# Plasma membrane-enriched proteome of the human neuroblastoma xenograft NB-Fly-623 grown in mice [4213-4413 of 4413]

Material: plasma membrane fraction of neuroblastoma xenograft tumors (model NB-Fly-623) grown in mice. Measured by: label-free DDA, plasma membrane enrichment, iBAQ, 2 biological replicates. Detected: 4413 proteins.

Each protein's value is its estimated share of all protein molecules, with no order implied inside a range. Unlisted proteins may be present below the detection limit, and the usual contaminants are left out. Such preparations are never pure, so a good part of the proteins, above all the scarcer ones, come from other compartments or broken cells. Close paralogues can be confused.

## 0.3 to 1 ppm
Tyrosine-protein kinase ABL2 (ABL2) [P42684]; Adhesion G protein-coupled receptor B3 (ADGRB3) [O60242]; Aldo-keto reductase family 1 member C2 (AKR1C2) [P52895]; Angiomotin-like protein 1 (AMOTL1) [Q8IY63]; Serine/threonine-protein phosphatase 6 regulatory ankyrin repeat subunit B (ANKRD44) [Q8N8A2]; Anillin (ANLN) [Q9NQW6]; Amyloid-beta A4 precursor protein-binding family A member 2 (APBA2) [Q99767]; Brefeldin A-inhibited guanine nucleotide-exchange protein 2 (ARFGEF2) [Q9Y6D5]; Rho guanine nucleotide exchange factor 2 (ARHGEF2) [Q92974]; Rho guanine nucleotide exchange factor 40 (ARHGEF40) [Q8TER5]; Bridge-like lipid transfer protein family member 1 (BLTP1) [Q2LD37]; Bridge-like lipid transfer protein family member 3A (BLTP3A) [Q6BDS2]; Ribosome biogenesis protein BMS1 homolog (BMS1) [Q14692]; BRCA1-associated protein (BRAP) [Q7Z569]; Bromodomain-containing protein 3 (BRD3) [Q15059]; TATA-binding protein-associated factor 172 (BTAF1) [O14981]; Voltage-dependent N-type calcium channel subunit alpha-1B (CACNA1B) [Q00975]; Cullin-associated NEDD8-dissociated protein 2 (CAND2) [O75155]; Cell division cycle protein 27 homolog (CDC27) [P30260]; Chondroitin sulfate glucuronyltransferase (CHPF2) [Q9P2E5]; Carbohydrate sulfotransferase 14 (CHST14) [Q8NCH0]; Cytoskeleton-associated protein 2 (CKAP2) [Q8WWK9]; Protein CLEC16A (CLEC16A) [Q2KHT3]; Contactin-4 (CNTN4) [Q8IWV2]; Contactin-associated protein-like 4 (CNTNAP4) [Q9C0A0].
Coilin (COIL) [P38432]; Collagen alpha-1(I) chain (COL1A1) [P02452]; Capping protein-inhibiting regulator of actin dynamics (CRACD) [Q6ZU35]; RNA polymerase II subunit A C-terminal domain phosphatase (CTDP1) [Q9Y5B0]; Pre-mRNA-splicing factor CWC22 homolog (CWC22) [Q9HCG8]; mRNA-decapping enzyme 1B (DCP1B) [Q8IZD4]; ATP-dependent RNA helicase DDX24 (DDX24) [Q9GZR7]; Deoxyribose-phosphate aldolase (DERA) [Q9Y315]; ATP-dependent RNA helicase DHX30 (DHX30) [Q7L2E3]; Putative ATP-dependent RNA helicase DHX57 (DHX57) [Q6P158]; Dynein axonemal assembly factor 5 (DNAAF5) [Q86Y56]; Zinc finger protein ubi-d4 (DPF2) [Q92785]; Cytoplasmic dynein 2 heavy chain 1 (DYNC2H1) [Q8NCM8]; E3 ubiquitin-protein ligase DZIP3 (DZIP3) [Q86Y13]; Protein ECT2 (ECT2) [Q9H8V3]; Elongation factor-like GTPase 1 (EFL1) [Q7Z2Z2]; Eukaryotic translation initiation factor 2-alpha kinase 3 (EIF2AK3) [Q9NZJ5]; Zinc phosphodiesterase ELAC protein 2 (ELAC2) [Q9BQ52]; Elongator complex protein 3 (ELP3) [Q9H9T3]; Exonuclease 3'-5' domain-containing protein 2 (EXD2) [Q9NVH0]; Constitutive coactivator of peroxisome proliferator-activated receptor gamma (FAM120B) [Q96EK7]; F-box only protein 41 (FBXO41) [Q8TF61]; F-box/WD repeat-containing protein 11 (FBXW11) [Q9UKB1]; FERM domain-containing protein 4B (FRMD4B) [Q9Y2L6]; Protein furry homolog-like (FRYL) [O94915].
Intron Large complex component GCFC2 (GCFC2) [P16383]; Metabotropic glycine receptor (GPR158) [Q5T848]; General transcription factor 3C polypeptide 1 (GTF3C1) [Q12789]; HAUS augmin-like complex subunit 6 (HAUS6) [Q7Z4H7]; BLOC-2 complex member HPS6 (HPS6) [Q86YV9]; Intraflagellar transport protein 122 homolog (IFT122) [Q9HBG6]; Importin-13 (IPO13) [O94829]; IQ motif and SEC7 domain-containing protein 1 (IQSEC1) [Q6DN90]; Inositol 1,4,5-trisphosphate-gated calcium channel ITPR3 (ITPR3) [Q14573]; Kalirin (KALRN) [O60229]; Katanin p60 ATPase-containing subunit A-like 1 (KATNAL1) [Q9BW62]; Potassium voltage-gated channel subfamily KQT member 2 (KCNQ2) [O43526]; Kinesin-like protein KIF16B (KIF16B) [Q96L93]; Kinesin-like protein KIF23 (KIF23) [Q02241]; Chromosome-associated kinesin KIF4A (KIF4A) [O95239]; Kelch-like protein 20 (KLHL20) [Q9Y2M5]; Inner nuclear membrane protein Man1 (LEMD3) [Q9Y2U8]; Leucine-rich repeat and WD repeat-containing protein 1 (LRWD1) [Q9UFC0]; MAP kinase-activating death domain protein (MADD) [Q8WXG6]; Melanoma-associated antigen D1 (MAGED1) [Q9Y5V3]; Microtubule-associated protein 1A (MAP1A) [P78559]; Dual specificity mitogen-activated protein kinase kinase 3 (MAP2K3) [P46734]; Mitogen-activated protein kinase kinase kinase 7 (MAP3K7) [O43318]; Multiple epidermal growth factor-like domains protein 8 (MEGF8) [Q7Z7M0]; E3 ubiquitin-protein ligase MIB1 (MIB1) [Q86YT6].
Phosphatidylinositol-3,5-bisphosphate 3-phosphatase MTMR6 (MTMR6) [Q9Y217]; Major vault protein (MVP) [Q14764]; Myosin-13 (MYH13) [Q9UKX3]; Myosin-14 (MYH14) [Q7Z406]; Myosin-4 (MYH4) [Q9Y623]; Myosin light chain kinase, smooth muscle (MYLK) [Q15746]; Unconventional myosin-XVIIIa (MYO18A) [Q92614]; RNA cytidine acetyltransferase (NAT10) [Q9H0A0]; Condensin-2 complex subunit G2 (NCAPG2) [Q86XI2]; Bifunctional heparan sulfate N-deacetylase/N-sulfotransferase 1 (NDST1) [P52848]; Nestin (NES) [P48681]; Nitric oxide-associated protein 1 (NOA1) [Q8NC60]; 28S rRNA (cytosine(4447)-C(5))-methyltransferase (NOP2) [P46087]; Nardilysin (NRDC) [O43847]; Neurexin-1 (NRXN1) [Q9ULB1]; Neurexin-2 (NRXN2) [Q9P2S2]; Oxysterol-binding protein-related protein 11 (OSBPL11) [Q9BXB4]; Protein RRP5 homolog (PDCD11) [Q14690]; 1-phosphatidylinositol 4,5-bisphosphate phosphodiesterase beta-4 (PLCB4) [Q15147]; DNA polymerase delta catalytic subunit (POLD1) [P28340]; DNA-directed RNA polymerase II subunit RPB1 (POLR2A) [P24928]; DNA-directed RNA polymerase III subunit RPC3 (POLR3C) [Q9BUI4]; Ribonucleases P/MRP protein subunit POP1 (POP1) [Q99575]; DNA primase large subunit (PRIM2) [P49643]; Phosphatidylglycerophosphatase and protein-tyrosine phosphatase 1 (PTPMT1) [Q8WUK0].
Rab11 family-interacting protein 1 (RAB11FIP1) [Q6WKZ4]; Rab GTPase-activating protein 1-like (RABGAP1L) [Q5R372]; Rap guanine nucleotide exchange factor 4 (RAPGEF4) [Q8WZA2]; Ras GTPase-activating protein 4 (RASA4/RASA4B) [O43374]; Regulator of G-protein signaling 3 (RGS3) [P49796]; Ras and Rab interactor 1 (RIN1) [Q13671]; E3 ubiquitin-protein ligase BRE1B (RNF40) [O75150]; Regulation of nuclear pre-mRNA domain-containing protein 2 (RPRD2) [Q5VT52]; Ribosomal RNA processing protein 1 homolog A (RRP1) [P56182]; Remodeling and spacing factor 1 (RSF1) [Q96T23]; Sacsin (SACS) [Q9NZJ4]; Serine--tRNA ligase, mitochondrial (SARS2) [Q9NP81]; Protein-associating with the carboxyl-terminal domain of ezrin (SCYL3) [Q8IZE3]; Semaphorin-6A (SEMA6A) [Q9H2E6]; Serine/threonine-protein kinase SIK3 (SIK3) [Q9Y2K2]; Signal-induced proliferation-associated 1-like protein 2 (SIPA1L2) [Q9P2F8]; Sodium bicarbonate cotransporter 3 (SLC4A7) [Q9Y6M7]; Son of sevenless homolog 1 (SOS1) [Q07889]; SLIT-ROBO Rho GTPase-activating protein 1 (SRGAP1) [Q7Z6B7]; SLIT-ROBO Rho GTPase-activating protein 2 (SRGAP2) [O75044]; Signal transducer and activator of transcription 5B (STAT5B/STAT5A) [P51692]; Serine/threonine-protein kinase 10 (STK10) [O94804]; Synaptojanin-1 (SYNJ1) [O43426]; Serine/threonine-protein kinase TAO2 (TAOK2) [Q9UL54]; TBC1 domain family member 4 (TBC1D4) [O60343].
TBC1 domain family member 9B (TBC1D9B) [Q66K14]; Transducin beta-like protein 3 (TBL3) [Q12788]; Putative ATP-dependent RNA helicase TDRD12 (TDRD12) [Q587J7]; Tectonin beta-propeller repeat-containing protein 1 (TECPR1) [Q7Z6L1]; Meckelin (TMEM67) [Q5HYA8]; Nucleoprotein TPR (TPR) [P12270]; Gamma-tubulin complex component 5 (TUBGCP5) [Q96RT8]; Thioredoxin domain-containing protein 16 (TXNDC16) [Q9P2K2]; Peroxisomal leader peptide-processing protease (TYSND1) [Q2T9J0]; UDP-N-acetylhexosamine pyrophosphorylase (UAP1) [Q16222]; UDP-N-acetylhexosamine pyrophosphorylase-like protein 1 (UAP1L1) [Q3KQV9]; E3 ubiquitin-protein ligase UBR1 (UBR1) [Q8IWV7]; E3 ubiquitin-protein ligase UBR3 (UBR3) [Q6ZT12]; RING finger protein unkempt homolog (UNK) [Q9C0B0]; Ubiquitin carboxyl-terminal hydrolase 8 (USP8) [P40818]; Small subunit processome component 20 homolog (UTP20) [O75691]; Versican core protein (VCAN) [P13611]; WASH complex subunit 2C (WASHC2C) [Q9Y4E1]; WD repeat-containing protein 37 (WDR37) [Q9Y2I8]; WD repeat-containing protein 44 (WDR44) [Q5JSH3]; WD repeat-containing protein 46 (WDR46) [O15213]; WD repeat-containing protein 81 (WDR81) [Q562E7]; Protein Wiz (WIZ) [O95785]; 5'-3' exoribonuclease 1 (XRN1) [Q8IZH2]; Zinc finger CCHC domain-containing protein 3 (ZCCHC3) [Q9NUD5].
E3 ubiquitin-protein ligase ZNF598 (ZNF598) [Q86UK7]; Zinc finger SWIM domain-containing protein 8 (ZSWIM8) [A7E2V4]; Zinc finger ZZ-type and EF-hand domain-containing protein 1 (ZZEF1) [O43149].

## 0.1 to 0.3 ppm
Phospholipid-transporting ATPase ABCA1 (ABCA1) [O95477]; Arf-GAP with coiled-coil, ANK repeat and PH domain-containing protein 2 (ACAP2) [Q15057]; A-kinase anchor protein 13 (AKAP13) [Q12802]; A-kinase anchor protein 9 (AKAP9) [Q99996]; Mitochondrial 10-formyltetrahydrofolate dehydrogenase (ALDH1L2) [Q3SY69]; Anaphase-promoting complex subunit 5 (ANAPC5) [Q9UJX4]; Adenomatous polyposis coli protein (APC) [P25054]; Activating signal cointegrator 1 complex subunit 3 (ASCC3) [Q8N3C0]; Autophagy-related protein 2 homolog B (ATG2B) [Q96BY7]; Serine-protein kinase ATM (ATM) [Q13315]; Transcriptional regulator ATRX (ATRX) [P46100]; Bridge-like lipid transfer protein family member 2 (BLTP2) [Q14667]; Mitotic checkpoint serine/threonine-protein kinase BUB1 beta (BUB1B) [O60566]; Centromere protein F (CENPF) [P49454]; Death-associated protein kinase 1 (DAPK1) [P53355]; Probable ATP-dependent RNA helicase DDX23 (DDX23) [Q9BUQ8]; C-myc promoter-binding protein (DENND4A) [Q7Z401]; Disco-interacting protein 2 homolog A (DIP2A) [Q14689]; DmX-like protein 2 (DMXL2) [Q8TDJ6]; Protein DOP1B (DOP1B) [Q9Y3R5].
Protocadherin Fat 4 (FAT4) [Q6V0I7]; G-protein coupled receptor-associated sorting protein 1 (GPRASP1) [Q5JY77]; Probable E3 ubiquitin-protein ligase HERC1 (HERC1) [Q15751]; Sickle tail protein homolog (KIAA1217) [Q5T5P2]; Mediator of RNA polymerase II transcription subunit 12 (MED12) [Q93074]; Unconventional myosin-Va (MYO5A) [Q9Y4I1]; Protein polybromo-1 (PBRM1) [Q86U86]; Protein piccolo (PCLO) [Q9Y6V0]; Phosphatidylinositol N-acetylglucosaminyltransferase subunit A (PIGA) [P37287]; Phosphatidylinositol 4-phosphate 3-kinase C2 domain-containing subunit alpha (PIK3C2A) [O00443]; 1-phosphatidylinositol 4,5-bisphosphate phosphodiesterase beta-1 (PLCB1) [Q9NQ66]; Pleckstrin homology domain-containing family A member 5 (PLEKHA5) [Q9HAU0]; Apoptosis-stimulating of p53 protein 1 (PPP1R13B) [Q96KQ4]; Telomere-associated protein RIF1 (RIF1) [Q5UIP0]; RRP12-like protein (RRP12) [Q5JTH9]; Myotubularin-related protein 5 (SBF1) [O95248]; Protein sidekick-2 (SDK2) [Q58EX2]; Small G protein signaling modulator 1 (SGSM1) [Q2NKQ1]; Signal-induced proliferation-associated 1-like protein 3 (SIPA1L3) [O60292]; Hamartin (TSC1) [Q92574].
E3 ubiquitin-protein ligase UBR2 (UBR2) [Q8IWV8]; Ubiquitin carboxyl-terminal hydrolase 24 (USP24) [Q9UPU5]; Vacuolar protein sorting-associated protein 8 homolog (VPS8) [Q8N3P4]; Wings apart-like protein homolog (WAPL) [Q7Z5K2]; WD repeat and FYVE domain-containing protein 3 (WDFY3) [Q8IZQ1]; 3'-5' RNA helicase YTHDC2 (YTHDC2) [Q9H6S0].

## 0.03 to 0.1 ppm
Protein furry homolog (FRY) [Q5TBA9]; E3 ubiquitin-protein ligase RNF213 (RNF213) [Q63HN8].